**Centrin-4 (Cetn4) in Mus musculus**

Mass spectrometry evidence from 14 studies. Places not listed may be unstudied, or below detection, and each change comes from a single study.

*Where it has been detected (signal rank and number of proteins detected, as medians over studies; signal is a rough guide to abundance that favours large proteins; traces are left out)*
  round spermatids: rank 960 of 6100 (2 studies, 700 to 1200)
  testis: rank 1300 of 5200 (7 studies, 1100 to 4500)
  astrocytes: rank 3600 of 6800 (2 studies, 3400 to 3900)

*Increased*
  B cells purified from lymph nodes of adult C57BL/6 mice | anti-CD40 (40 h) vs naive | quantified only in CD40 (n=3)
  cultured primary mouse mast cells | IL-4 vs untreated | 1.6x (n=4)
  sorted male germ cells from mouse testis | zygotene vs leptotene spermatocytes | 2.3x (n=3)
  sorted male germ cells from mouse testis | early diplotene vs late pachytene spermatocytes | 1.6x (n=3)

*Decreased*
  testis of 11-month-old male mice | human aromatase overexpression (AROM+) vs wild type | 1.9x (n=3)
  testis of six-week-old male C57 mice | NHWD870 (4 mg/kg, 3 weeks) vs untreated | 1.7x (n=3)